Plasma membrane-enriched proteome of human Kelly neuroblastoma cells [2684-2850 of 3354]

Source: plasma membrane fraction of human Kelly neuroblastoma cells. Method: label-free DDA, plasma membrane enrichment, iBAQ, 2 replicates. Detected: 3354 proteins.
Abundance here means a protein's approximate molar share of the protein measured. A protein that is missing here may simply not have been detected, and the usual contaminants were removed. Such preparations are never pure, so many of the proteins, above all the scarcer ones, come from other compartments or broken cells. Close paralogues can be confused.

- CDC27 – Cell division cycle protein 27 homolog [8.8 ppm, usual location: nucleus and cytoplasm]
- MAGEA1 – Melanoma-associated antigen 1 [8.8 ppm, usual location: cytoplasm and nucleus]
- REPS1 – RalBP1-associated Eps domain-containing protein 1 [8.8 ppm, usual location: membrane and clathrin-coated pit]
- TMA16 – Translation machinery-associated protein 16 [8.8 ppm, usual location: nucleus]
- ST7 – Suppressor of tumorigenicity 7 protein [8.8 ppm, usual location: membrane]
- NRROS – Transforming growth factor beta activator LRRC33 [8.8 ppm, usual location: cell membrane and endoplasmic reticulum]
- LRFN1 – Leucine-rich repeat and fibronectin type III domain-containing protein 1 [8.8 ppm, usual location: membrane and synapse]
- RTCA – RNA 3'-terminal phosphate cyclase [8.7 ppm, usual location: nucleus and nucleoplasm]
- SLC41A1 – Solute carrier family 41 member 1 [8.7 ppm, usual location: cell membrane and basolateral cell membrane]
- ICA1 – Islet cell autoantigen 1 [8.7 ppm, usual location: cytoplasm and cytosol]
- NF2 – Merlin [8.7 ppm, usual location: cell projection and filopodium membrane]
- KATNB1 – Katanin p80 WD40 repeat-containing subunit B1 [8.7 ppm, usual location: cytoplasm and cytoskeleton]
- PPP1R9B – Neurabin-2 [8.7 ppm, usual location: cytoplasm and cytoskeleton]
- GEMIN2 – Gem-associated protein 2 [8.7 ppm, usual location: nucleus and gem]
- IDH3A – Isocitrate dehydrogenase [NAD] subunit alpha, mitochondrial [8.7 ppm, usual location: mitochondrion]
- RETSAT – All-trans-retinol 13,14-reductase [8.6 ppm, usual location: endoplasmic reticulum]
- UBE2Z – Ubiquitin-conjugating enzyme E2 Z [8.6 ppm, usual location: cytoplasm and nucleus]
- CDCA3 – Cell division cycle-associated protein 3 [8.6 ppm, usual location: cytoplasm and cytosol]
- VPS11 – Vacuolar protein sorting-associated protein 11 homolog [8.6 ppm, usual location: endosome and late endosome membrane]
- COMMD10 – COMM domain-containing protein 10 [8.6 ppm, usual location: cytoplasm and nucleus]
- ARL13B – ADP-ribosylation factor-like protein 13B [8.6 ppm, usual location: cell projection and cilium membrane]
- PRRT3 – Proline-rich transmembrane protein 3 [8.5 ppm, usual location: membrane]
- COG5 – Conserved oligomeric Golgi complex subunit 5 [8.5 ppm, usual location: cytoplasm and cytosol]
- PPP1R16A – Protein phosphatase 1 regulatory subunit 16A [8.5 ppm, usual location: cell membrane]
- IARS2 – Isoleucine--tRNA ligase, mitochondrial [8.5 ppm, usual location: mitochondrion]
- EXOC3 – Exocyst complex component 3 [8.5 ppm, usual location: cytoplasm and perinuclear region]
- SLC12A6 – Solute carrier family 12 member 6 [8.5 ppm, usual location: cell membrane and basolateral cell membrane]
- RABGEF1 – Rab5 GDP/GTP exchange factor [8.5 ppm, usual location: cytoplasm and early endosome]
- EIF5B – Eukaryotic translation initiation factor 5B [8.5 ppm, usual location: cytoplasm]
- CPSF4 – Cleavage and polyadenylation specificity factor subunit 4 [8.4 ppm, usual location: nucleus]
- EXOC5 – Exocyst complex component 5 [8.4 ppm, usual location: cytoplasm and midbody]
- GGA2 – ADP-ribosylation factor-binding protein GGA2 [8.4 ppm, usual location: Golgi and endosome membrane]
- EIPR1 – EARP and GARP complex-interacting protein 1 [8.4 ppm, usual location: Golgi]
- ATP11B – Phospholipid-transporting ATPase IF [8.3 ppm, usual location: recycling endosome membrane and early endosome]
- PCDHGB5 – Protocadherin gamma-B5 [8.3 ppm, usual location: cell membrane]
- ULBP1 – UL16-binding protein 1 [8.3 ppm, usual location: cell membrane and endoplasmic reticulum]
- PABPC4 – Polyadenylate-binding protein 4 [8.3 ppm, usual location: cytoplasm]
- TTC13 – Tetratricopeptide repeat protein 13 [8.2 ppm]
- MFAP1 – Microfibrillar-associated protein 1 [8.2 ppm, usual location: nucleus]
- MAPRE2 – Microtubule-associated protein RP/EB family member 2 [8.2 ppm, usual location: cytoplasm and cytoskeleton]
- PIGM – GPI alpha-1,4-mannosyltransferase I, catalytic subunit [8.2 ppm, usual location: endoplasmic reticulum]
- KIF2A – Kinesin-like protein KIF2A [8.1 ppm, usual location: cytoplasm and cytoskeleton]
- LACTB – Serine beta-lactamase-like protein LACTB, mitochondrial [8.1 ppm, usual location: mitochondrion]
- BIN1 – Myc box-dependent-interacting protein 1 [8.1 ppm, usual location: nucleus and cytoplasm]
- ZNRD2 – Protein ZNRD2 [8.1 ppm, usual location: cytoplasm]
- ERAP1 – Endoplasmic reticulum aminopeptidase 1 [8.1 ppm, usual location: endoplasmic reticulum]
- LYSMD3 – LysM and putative peptidoglycan-binding domain-containing protein 3 [8.1 ppm, usual location: cell membrane and Golgi]
- WDR75 – WD repeat-containing protein 75 [8 ppm, usual location: nucleus and nucleolus]
- MRPS2 – Small ribosomal subunit protein uS2m [8 ppm, usual location: mitochondrion]
- WASHC2A – WASH complex subunit 2A [8 ppm, usual location: early endosome membrane and cell membrane]
- PCDHB5 – Protocadherin beta-5 [8 ppm, usual location: cell membrane]
- CHST12 – Carbohydrate sulfotransferase 12 [8 ppm, usual location: Golgi]
- MRPS28 – Small ribosomal subunit protein bS1m [8 ppm, usual location: mitochondrion]
- RAB3GAP2 – Rab3 GTPase-activating protein non-catalytic subunit [7.9 ppm, usual location: cytoplasm and endoplasmic reticulum]
- MBD3 – Methyl-CpG-binding domain protein 3 [7.9 ppm, usual location: nucleus and chromosome]
- PGS1 – CDP-diacylglycerol--glycerol-3-phosphate 3-phosphatidyltransferase, mitochondrial [7.9 ppm, usual location: mitochondrion]
- POLR2H – DNA-directed RNA polymerases I, II, and III subunit RPABC3 [7.9 ppm, usual location: nucleus and nucleolus]
- CERS1 – Ceramide synthase 1 [7.9 ppm, usual location: endoplasmic reticulum]
- MTARC2 – Mitochondrial amidoxime reducing component 2 [7.7 ppm, usual location: mitochondrion and peroxisome]
- TMEM38B – Trimeric intracellular cation channel type B [7.7 ppm, usual location: endoplasmic reticulum]
- PCYT1A – Choline-phosphate cytidylyltransferase A [7.7 ppm, usual location: cytoplasm and cytosol]
- ITSN2 – Intersectin-2 [7.7 ppm, usual location: cytoplasm]
- PSMD10 – 26S proteasome non-ATPase regulatory subunit 10 [7.7 ppm, usual location: cytoplasm and nucleus]
- PDK1 – [Pyruvate dehydrogenase (acetyl-transferring)] kinase isozyme 1, mitochondrial [7.7 ppm, usual location: mitochondrion]
- TTC8 – Tetratricopeptide repeat protein 8 [7.6 ppm, usual location: cytoplasm and cytoskeleton]
- TGFB1 – Transforming growth factor beta-1 proprotein [7.6 ppm, usual location: secreted and extracellular space]
- FAM167A – Protein FAM167A [7.6 ppm]
- RMC1 – Regulator of MON1-CCZ1 complex [7.6 ppm, usual location: lysosome and late endosome membrane]
- NUP160 – Nuclear pore complex protein Nup160 [7.6 ppm, usual location: nucleus and nuclear pore complex]
- GRAMD1A – Protein Aster-A [7.6 ppm, usual location: endoplasmic reticulum and cell membrane]
- C3orf80 – Uncharacterized membrane protein C3orf80 [7.6 ppm, usual location: membrane]
- PEX19 – Peroxisomal biogenesis factor 19 [7.6 ppm, usual location: cytoplasm and peroxisome]
- MACROH2A2 – Core histone macro-H2A.2 [7.5 ppm, usual location: nucleus and chromosome]
- DCAF13 – DDB1- and CUL4-associated factor 13 [7.5 ppm, usual location: nucleus and nucleolus]
- SLC35G2 – Solute carrier family 35 member G2 [7.5 ppm, usual location: cell membrane and cytoplasmic vesicle]
- ACIN1 – Apoptotic chromatin condensation inducer in the nucleus [7.5 ppm, usual location: nucleus and nucleoplasm]
- RRM1 – Ribonucleoside-diphosphate reductase large subunit [7.5 ppm, usual location: cytoplasm]
- DDX42 – ATP-dependent RNA helicase DDX42 [7.4 ppm, usual location: cytoplasm and nucleus]
- TAOK1 – Serine/threonine-protein kinase TAO1 [7.4 ppm, usual location: cytoplasm]
- XRN1 – 5'-3' exoribonuclease 1 [7.4 ppm, usual location: cytoplasm]
- NPLOC4 – Nuclear protein localization protein 4 homolog [7.4 ppm, usual location: cytoplasm and cytosol]
- SYT5 – Synaptotagmin-5 [7.4 ppm, usual location: cytoplasmic vesicle and secretory vesicle]
- TAMM41 – Phosphatidate cytidylyltransferase, mitochondrial [7.4 ppm, usual location: mitochondrion]
- CSTF2 – Cleavage stimulation factor subunit 2 [7.4 ppm, usual location: nucleus]
- CYFIP2 – Cytoplasmic FMR1-interacting protein 2 [7.4 ppm, usual location: cytoplasm and nucleus]
- PTPMT1 – Phosphatidylglycerophosphatase and protein-tyrosine phosphatase 1 [7.3 ppm, usual location: mitochondrion]
- NUP188 – Nucleoporin NUP188 [7.3 ppm, usual location: nucleus and nuclear pore complex]
- RCC1L – RCC1-like G exchanging factor-like protein [7.3 ppm, usual location: mitochondrion]
- FAM50A – Protein FAM50A [7.3 ppm, usual location: nucleus]
- EIF2AK2 – Interferon-induced, double-stranded RNA-activated protein kinase [7.2 ppm, usual location: cytoplasm and nucleus]
- NOP53 – Ribosome biogenesis protein NOP53 [7.2 ppm, usual location: nucleus and nucleolus]
- SLC2A4 – Solute carrier family 2, facilitated glucose transporter member 4 [7.2 ppm, usual location: cell membrane and endomembrane system]
- VPS26C – Vacuolar protein sorting-associated protein 26C [7.1 ppm, usual location: endosome]
- SMARCC2 – SWI/SNF complex subunit SMARCC2 [7.1 ppm, usual location: nucleus]
- PPFIA1 – Liprin-alpha-1 [7.1 ppm, usual location: cytoplasm and cell cortex]
- PPP6C – Serine/threonine-protein phosphatase 6 catalytic subunit [7 ppm, usual location: mitochondrion and cytoplasm]
- TRMT1L – tRNA (guanine(27)-N(2))-dimethyltransferase [7 ppm, usual location: nucleus and nucleolus]
- PRLHR – Prolactin-releasing peptide receptor [7 ppm, usual location: cell membrane]
- DDB1 – DNA damage-binding protein 1 [7 ppm, usual location: cytoplasm and nucleus]
- B3GNT2 – N-acetyllactosaminide beta-1,3-N-acetylglucosaminyltransferase 2 [7 ppm, usual location: Golgi]
- PLAA – Phospholipase A-2-activating protein [7 ppm, usual location: nucleus and cytoplasm]
- RINT1 – RAD50-interacting protein 1 [7 ppm, usual location: cytoplasm and endoplasmic reticulum]
- SLC27A3 – Long-chain fatty acid transport protein 3 [6.9 ppm, usual location: mitochondrion]
- SUN1 – SUN domain-containing protein 1 [6.9 ppm, usual location: nucleus]
- MFSD14B/MFSD14CP – Hippocampus abundant transcript-like protein 1 [6.9 ppm, usual location: membrane]
- IQCB1 – IQ calmodulin-binding motif-containing protein 1 [6.9 ppm, usual location: cytoplasm and cytoskeleton]
- WDR3 – WD repeat-containing protein 3 [6.9 ppm, usual location: nucleus and nucleolus]
- RANBP2 – E3 SUMO-protein ligase RanBP2 [6.9 ppm, usual location: nucleus and nuclear pore complex]
- AGAP3 – Arf-GAP with GTPase, ANK repeat and PH domain-containing protein 3 [6.9 ppm, usual location: cytoplasm]
- GFM1 – Elongation factor G, mitochondrial [6.9 ppm, usual location: mitochondrion]
- CLMN – Calmin [6.9 ppm, usual location: membrane]
- DOCK11 – Dedicator of cytokinesis protein 11 [6.9 ppm]
- APBA2 – Amyloid-beta A4 precursor protein-binding family A member 2 [6.8 ppm]
- ANKMY2 – Ankyrin repeat and MYND domain-containing protein 2 [6.8 ppm, usual location: cell projection and cilium]
- POLR2B – DNA-directed RNA polymerase II subunit RPB2 [6.8 ppm, usual location: nucleus]
- CTNNAL1 – Alpha-catulin [6.8 ppm, usual location: cytoplasm and cytoskeleton]
- SNX11 – Sorting nexin-11 [6.8 ppm, usual location: cell membrane and endosome]
- POLG2 – DNA polymerase subunit gamma-2 [6.8 ppm, usual location: mitochondrion]
- CSNK1A1/CSNK1A1L – Casein kinase I isoform alpha [6.8 ppm, usual location: cytoplasm and cytoskeleton]
- PPP2R5D – Serine/threonine-protein phosphatase 2A 56 kDa regulatory subunit delta isoform [6.8 ppm, usual location: cytoplasm and nucleus]
- WDR46 – WD repeat-containing protein 46 [6.8 ppm, usual location: nucleus and nucleolus]
- PRKCE – Protein kinase C epsilon type [6.7 ppm, usual location: cytoplasm and cytoskeleton]
- MACF1 – Microtubule-actin cross-linking factor 1, isoforms 1/2/3/4/5 [6.7 ppm, usual location: cytoplasm and cytoskeleton]
- PRC1 – Protein regulator of cytokinesis 1 [6.7 ppm, usual location: nucleus and cytoplasm]
- OXCT1 – Succinyl-CoA:3-ketoacid coenzyme A transferase 1, mitochondrial [6.7 ppm, usual location: mitochondrion]
- DHX36 – ATP-dependent DNA/RNA helicase DHX36 [6.7 ppm, usual location: nucleus and cytoplasm]
- PRPS2 – Ribose-phosphate pyrophosphokinase 2 [6.7 ppm]
- OSBPL1A – Oxysterol-binding protein-related protein 1 [6.7 ppm, usual location: late endosome]
- KIAA0319L – Dyslexia-associated protein KIAA0319-like protein [6.7 ppm, usual location: cytoplasmic granule membrane and Golgi]
- ADIPOR1 – Adiponectin receptor protein 1 [6.6 ppm, usual location: cell membrane]
- VSTM2L – V-set and transmembrane domain-containing protein 2-like protein [6.6 ppm]
- SLCO4A1 – Solute carrier organic anion transporter family member 4A1 [6.6 ppm, usual location: cell membrane]
- CNOT2 – CCR4-NOT transcription complex subunit 2 [6.6 ppm, usual location: cytoplasm and nucleus]
- VPS4B – Vacuolar protein sorting-associated protein 4B [6.6 ppm, usual location: late endosome membrane]
- SPAG5 – Sperm-associated antigen 5 [6.6 ppm, usual location: cytoplasm and cytoskeleton]
- CC2D1B – Coiled-coil and C2 domain-containing protein 1B [6.6 ppm, usual location: nucleus]
- ANAPC5 – Anaphase-promoting complex subunit 5 [6.6 ppm, usual location: nucleus and cytoplasm]
- USP46 – Ubiquitin carboxyl-terminal hydrolase 46 [6.6 ppm, usual location: cytoplasm]
- NLGN1 – Neuroligin-1 [6.6 ppm, usual location: cell membrane and postsynaptic density]
- ROBO2 – Roundabout homolog 2 [6.5 ppm, usual location: membrane]
- AFTPH – Aftiphilin [6.5 ppm, usual location: cytoplasm and perinuclear region]
- SKIC2 – Superkiller complex protein 2 [6.5 ppm, usual location: nucleus and cytoplasm]
- PCM1 – Pericentriolar material 1 protein [6.5 ppm, usual location: cytoplasm and cytoskeleton]
- ACTR10 – Actin-related protein 10 [6.5 ppm, usual location: cytoplasm and cytoskeleton]
- HERC4 – Probable E3 ubiquitin-protein ligase HERC4 [6.5 ppm, usual location: cytoplasm and cytosol]
- CNTNAP5 – Contactin-associated protein-like 5 [6.5 ppm, usual location: membrane]
- MDN1 – Midasin [6.5 ppm, usual location: nucleus and nucleolus]
- SELENON – Selenoprotein N [6.4 ppm, usual location: endoplasmic reticulum]
- FAM3A – Protein FAM3A [6.4 ppm, usual location: secreted]
- RBM27 – RNA-binding protein 27 [6.4 ppm, usual location: cytoplasm and nucleus]
- TTC4 – Tetratricopeptide repeat protein 4 [6.4 ppm, usual location: nucleus and nucleoplasm]
- NRBP1 – Nuclear receptor-binding protein [6.3 ppm, usual location: cytoplasm and cell cortex]
- CSNK1E – Casein kinase I isoform epsilon [6.3 ppm, usual location: cytoplasm and nucleus]
- SMPD2 – Sphingomyelin phosphodiesterase 2 [6.3 ppm, usual location: cell membrane]
- AGO2 – Protein argonaute-2 [6.3 ppm, usual location: cytoplasm and p-body]
- DPH1 – 2-(3-amino-3-carboxypropyl)histidine synthase subunit 1 [6.3 ppm, usual location: nucleus and cytoplasm]
- VPS39 – Vam6/Vps39-like protein [6.3 ppm, usual location: cytoplasm and lysosome]
- LAYN – Layilin [6.3 ppm, usual location: membrane]
- KLHL13 – Kelch-like protein 13 [6.3 ppm]
- AMPD2 – AMP deaminase 2 [6.3 ppm]
- POM121 – Nuclear envelope pore membrane protein POM 121 [6.3 ppm, usual location: nucleus and nuclear pore complex]
- ACAD11 – Acyl-CoA dehydrogenase family member 11 [6.3 ppm, usual location: peroxisome and mitochondrion]
- SLK – STE20-like serine/threonine-protein kinase [6.2 ppm, usual location: cytoplasm]
- LRP4 – Low-density lipoprotein receptor-related protein 4 [6.2 ppm, usual location: cell membrane]
- MRPS25 – Small ribosomal subunit protein mS25 [6.2 ppm, usual location: mitochondrion]
- BRAT1 – Integrator complex assembly factor BRAT1 [6.2 ppm, usual location: nucleus and cytoplasm]
- WDR74 – WD repeat-containing protein 74 [6.2 ppm, usual location: nucleus and nucleolus]